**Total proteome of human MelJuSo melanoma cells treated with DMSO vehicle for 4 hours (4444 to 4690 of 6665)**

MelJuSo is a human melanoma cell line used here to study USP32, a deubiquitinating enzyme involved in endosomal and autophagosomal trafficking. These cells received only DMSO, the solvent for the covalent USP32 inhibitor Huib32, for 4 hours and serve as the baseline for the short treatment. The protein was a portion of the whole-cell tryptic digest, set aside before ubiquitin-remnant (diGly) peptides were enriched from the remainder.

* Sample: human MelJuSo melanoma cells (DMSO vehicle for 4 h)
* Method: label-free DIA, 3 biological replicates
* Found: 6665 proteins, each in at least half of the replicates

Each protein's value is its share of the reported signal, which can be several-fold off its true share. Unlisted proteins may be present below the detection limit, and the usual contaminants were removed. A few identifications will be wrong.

* IKBKB [O14920]; 16 ppm
* TMEM248 [Q9NWD8]; 16 ppm
* NRAS/HRAS [P01111]; 16 ppm
* SETD1A [O15047]; 16 ppm
* DHX40 [Q8IX18]; 16 ppm
* RNF213 [Q63HN8]; 16 ppm
* PPOX [P50336]; 16 ppm
* SACS [Q9NZJ4]; 16 ppm
* DSG2 [Q14126]; 16 ppm
* FLAD1 [Q8NFF5]; 16 ppm
* TMEM230 [Q96A57]; 16 ppm
* NTHL1 [P78549]; 16 ppm
* URB1 [O60287]; 16 ppm
* ADGB [Q8N7X0]; 16 ppm, found in 2 of 3
* BCL2L12 [Q9HB09]; 16 ppm
* LRP6 [O75581]; 16 ppm
* FUCA2 [Q9BTY2]; 16 ppm
* RERE [Q9P2R6]; 16 ppm
* PCF11 [O94913]; 16 ppm
* KIF20B [Q96Q89]; 16 ppm
* RAD51AP1 [Q96B01]; 16 ppm
* CHD1L [Q86WJ1]; 16 ppm
* LRRC8A [Q8IWT6]; 16 ppm
* MMTAG2 [Q9BU76]; 16 ppm
* SPATA20 [Q8TB22]; 16 ppm
* IGSF3 [O75054]; 16 ppm
* UACA [Q9BZF9]; 16 ppm
* POM121C [A8CG34]; 16 ppm
* FABP7 [O15540]; 16 ppm
* CDKN2AIP [Q9NXV6]; 16 ppm
* ATG2B [Q96BY7]; 16 ppm
* KAT6A [Q92794]; 16 ppm
* RAB27A [P51159]; 16 ppm
* TACC1 [O75410]; 16 ppm
* SHKBP1/KCTD3 [Q8TBC3]; 16 ppm
* MCRIP2 [Q9BUT9]; 16 ppm
* BRD8 [Q9H0E9]; 16 ppm
* SKA1 [Q96BD8]; 16 ppm
* CYB5R4 [Q7L1T6]; 16 ppm
* MMS22L [Q6ZRQ5]; 16 ppm
* BCL7A/BCL7C [Q4VC05]; 16 ppm
* MAPKAPK2/MAPKAPK3 [P49137]; 16 ppm
* AFG1L [Q8WV93]; 16 ppm
* TBX2 [Q13207]; 16 ppm
* MTERF4 [Q7Z6M4]; 16 ppm
* FAM89A [Q96GI7]; 16 ppm
* LYRM7 [Q5U5X0]; 16 ppm
* RNF214 [Q8ND24]; 16 ppm
* PRAF2 [O60831]; 16 ppm
* UQCC3 [Q6UW78]; 16 ppm, found in 2 of 3
* C8orf33 [Q9H7E9]; 16 ppm
* MELK [Q14680]; 16 ppm
* NOL8 [Q76FK4]; 16 ppm
* ERCC5 [P28715]; 16 ppm
* NEURL4 [Q96JN8]; 16 ppm
* NDC1 [Q9BTX1]; 16 ppm
* KIF21A [Q7Z4S6]; 16 ppm
* CUSTOS [Q96C57]; 16 ppm
* MTMR6 [Q9Y217]; 16 ppm
* RGS10 [O43665]; 16 ppm
* NRF1 [Q16656]; 16 ppm
* FNDC3B [Q53EP0]; 16 ppm
* MED4 [Q9NPJ6]; 16 ppm
* ANAPC5 [Q9UJX4]; 16 ppm
* APAF1 [O14727]; 16 ppm
* UBA52 [P62987]; 16 ppm
* CDCA2 [Q69YH5]; 16 ppm
* TRAFD1 [O14545]; 16 ppm
* PEX16 [Q9Y5Y5]; 16 ppm
* CISD1 [Q9NZ45]; 16 ppm
* ADAM17 [P78536]; 16 ppm
* PPIP5K2 [O43314]; 16 ppm
* RDH13 [Q8NBN7]; 16 ppm
* OXNAD1 [Q96HP4]; 16 ppm
* CTNNAL1 [Q9UBT7]; 16 ppm
* TMEM223 [A0PJW6]; 16 ppm
* COMMD1 [Q8N668]; 16 ppm
* NADSYN1 [Q6IA69]; 16 ppm
* METTL2A [Q96IZ6]; 16 ppm
* FUT11 [Q495W5]; 16 ppm
* TENT4B [Q8NDF8]; 16 ppm
* CRBN [Q96SW2]; 16 ppm
* MYC [P01106]; 16 ppm
* PDPK1 [O15530]; 16 ppm
* DAXX [Q9UER7]; 16 ppm
* TMEM222 [Q9H0R3]; 15 ppm
* PTTG1 [O95997]; 15 ppm
* FDX1 [P10109]; 15 ppm
* METTL5 [Q9NRN9]; 15 ppm
* NRM [Q8IXM6]; 15 ppm
* NEMP1 [O14524]; 15 ppm
* NUF2 [Q9BZD4]; 15 ppm
* NISCH [Q9Y2I1]; 15 ppm
* PIGBOS1 [A0A0B4J2F0]; 15 ppm
* ACTR8 [Q9H981]; 15 ppm
* ZNF106 [Q9H2Y7]; 15 ppm
* METTL1 [Q9UBP6]; 15 ppm
* FADS1 [O60427]; 15 ppm
* SLC16A1 [P53985]; 15 ppm
* KIDINS220 [Q9ULH0]; 15 ppm
* MTPAP [Q9NVV4]; 15 ppm
* SLBP [Q14493]; 15 ppm
* TMEM63B [Q5T3F8]; 15 ppm
* UXS1 [Q8NBZ7]; 15 ppm
* RANBP10 [Q6VN20]; 15 ppm
* SRA1 [Q9HD15]; 15 ppm
* ACTR6 [Q9GZN1]; 15 ppm
* DICER1 [Q9UPY3]; 15 ppm
* SMC6 [Q96SB8]; 15 ppm
* REPS1 [Q96D71]; 15 ppm
* PKMYT1 [Q99640]; 15 ppm
* XIAP [P98170]; 15 ppm
* UFSP2 [Q9NUQ7]; 15 ppm
* GMEB2 [Q9UKD1]; 15 ppm
* HAUS8 [Q9BT25]; 15 ppm
* MCOLN3 [Q8TDD5]; 15 ppm
* CEP131 [Q9UPN4]; 15 ppm
* PANK2 [Q9BZ23]; 15 ppm
* PTER [Q96BW5]; 15 ppm
* SMG5 [Q9UPR3]; 15 ppm
* GPS2 [Q13227]; 15 ppm
* MRPL34 [Q9BQ48]; 15 ppm
* CDK7 [P50613]; 15 ppm
* SEC11C [Q9BY50]; 15 ppm
* ENG [P17813]; 15 ppm
* NHEJ1 [Q9H9Q4]; 15 ppm
* TCF12 [Q99081]; 15 ppm
* TOP3A [Q13472]; 15 ppm
* LDLRAP1 [Q5SW96]; 15 ppm
* KIF9/STARD9 [Q9HAQ2]; 15 ppm
* SCLY [Q96I15]; 15 ppm
* ZMAT2 [Q96NC0]; 15 ppm
* TRPT1 [Q86TN4]; 15 ppm
* NAGA [P17050]; 15 ppm
* MAP2K4 [P45985]; 15 ppm
* UBE2R2 [Q712K3]; 15 ppm
* GAS7 [O60861]; 15 ppm
* COG5 [Q9UP83]; 15 ppm
* MANBA [O00462]; 15 ppm
* PIK3R2 [O00459]; 15 ppm
* SCO2 [O43819]; 15 ppm
* PIK3CD/PIK3CB [O00329]; 15 ppm
* SINHCAF [Q9NP50]; 15 ppm
* CNOT6 [Q9ULM6]; 15 ppm
* RPTOR [Q8N122]; 15 ppm
* RBIS [Q8N0T1]; 15 ppm
* ZNF292 [O60281]; 15 ppm, found in 2 of 3
* SRCAP [Q6ZRS2]; 15 ppm
* KNSTRN [Q9Y448]; 15 ppm
* PHLDA1 [Q8WV24]; 15 ppm
* AFF4 [Q9UHB7]; 15 ppm
* CDC42EP3 [Q9UKI2]; 15 ppm
* IFI16 [Q16666]; 15 ppm
* ALKBH4 [Q9NXW9]; 15 ppm
* WAC [Q9BTA9]; 15 ppm
* ATRN [O75882]; 15 ppm
* DHRS1 [Q96LJ7]; 15 ppm
* LENG1 [Q96BZ8]; 15 ppm
* PAXIP1 [Q6ZW49]; 15 ppm
* ZFP91 [Q96JP5]; 15 ppm
* UNC13B [O14795]; 15 ppm
* ELOVL1 [Q9BW60]; 15 ppm
* ZNG1A [Q9BRT8]; 15 ppm
* MET [P08581]; 15 ppm
* MAP4K3 [Q8IVH8]; 15 ppm
* CCDC9 [Q9Y3X0]; 15 ppm
* RRAGA [Q7L523]; 15 ppm
* TWSG1 [Q9GZX9]; 15 ppm
* HIP1R [O75146]; 15 ppm
* SELENOK [Q9Y6D0]; 15 ppm
* TRMT1 [Q9NXH9]; 15 ppm
* MIDEAS [Q6PJG2]; 15 ppm
* PPP6R1 [Q9UPN7]; 15 ppm
* BCKDHA [P12694]; 15 ppm
* TIMM21 [Q9BVV7]; 15 ppm
* UBFD1 [O14562]; 15 ppm
* NCK1 [P16333]; 15 ppm
* STAT6 [P42226]; 15 ppm
* MTM1 [Q13496]; 15 ppm
* B3GAT3 [O94766]; 15 ppm
* MARCHF5 [Q9NX47]; 15 ppm
* RSBN1L [Q6PCB5]; 15 ppm
* AMFR [Q9UKV5]; 15 ppm
* SEPTIN5 [Q99719]; 15 ppm
* SH3BP5 [O60239]; 14 ppm
* TCIRG1 [Q13488]; 14 ppm
* LRRC8D [Q7L1W4]; 14 ppm
* PFKFB4 [Q16877]; 14 ppm
* METTL16 [Q86W50]; 14 ppm
* FOXRED1 [Q96CU9]; 14 ppm
* SPPL2A [Q8TCT8]; 14 ppm
* NUDT3 [O95989]; 14 ppm
* CNOT11 [Q9UKZ1]; 14 ppm
* USP11 [P51784]; 14 ppm
* VPS33B [Q9H267]; 14 ppm
* GGCX [P38435]; 14 ppm
* ASXL2 [Q76L83]; 14 ppm
* MAPRE2 [Q15555]; 14 ppm
* NOM1 [Q5C9Z4]; 14 ppm
* MEF2D [Q14814]; 14 ppm
* GPSM1 [Q86YR5]; 14 ppm
* FAM111A [Q96PZ2]; 14 ppm
* TM7SF3 [Q9NS93]; 14 ppm
* METTL2B [Q6P1Q9]; 14 ppm
* WWTR1 [Q9GZV5]; 14 ppm
* R3HCC1 [Q9Y3T6]; 14 ppm
* MAN2A1 [Q16706]; 14 ppm
* GRPEL2 [Q8TAA5]; 14 ppm
* MAN2C1 [Q9NTJ4]; 14 ppm
* SYNE3 [Q6ZMZ3]; 14 ppm
* CPTP [Q5TA50]; 14 ppm
* PEG10 [Q86TG7]; 14 ppm
* INPP5B [P32019]; 14 ppm
* RHPN2 [Q8IUC4]; 14 ppm
* ING3 [Q9NXR8]; 14 ppm
* GGA2 [Q9UJY4]; 14 ppm
* POU2F1 [P14859]; 14 ppm
* BECN1 [Q14457]; 14 ppm
* ARMCX4 [Q5H9R4]; 14 ppm
* MBLAC2 [Q68D91]; 14 ppm
* PAXBP1 [Q9Y5B6]; 14 ppm
* ISG20L2 [Q9H9L3]; 14 ppm
* ACP6 [Q9NPH0]; 14 ppm
* CEP192 [Q8TEP8]; 14 ppm
* CHEK1 [O14757]; 14 ppm
* MED20 [Q9H944]; 14 ppm
* ERGIC2 [Q96RQ1]; 14 ppm
* CXADR [P78310]; 14 ppm
* FBXO45 [P0C2W1]; 14 ppm
* OARD1 [Q9Y530]; 14 ppm
* RBM33 [Q96EV2]; 14 ppm
* MFF [Q9GZY8]; 14 ppm
* RAVER2 [Q9HCJ3]; 14 ppm
* ANKRD27 [Q96NW4]; 14 ppm
* MAST3/RPS6KA3/RPS6KA1/… [O60307]; 14 ppm, found in 2 of 3
* FLVCR1 [Q9Y5Y0]; 14 ppm
* FIRRM [Q9NSG2]; 14 ppm
* XRCC4 [Q13426]; 14 ppm
* ERCC1 [P07992]; 14 ppm
* STAMBPL1 [Q96FJ0]; 14 ppm
* MB21D2 [Q8IYB1]; 14 ppm
* RNF41 [Q9H4P4]; 14 ppm
* SLC30A7 [Q8NEW0]; 14 ppm
* SFT2D2 [O95562]; 14 ppm
* RCOR3 [Q9P2K3]; 14 ppm
* UHRF2 [Q96PU4]; 14 ppm
* GPX8 [Q8TED1]; 14 ppm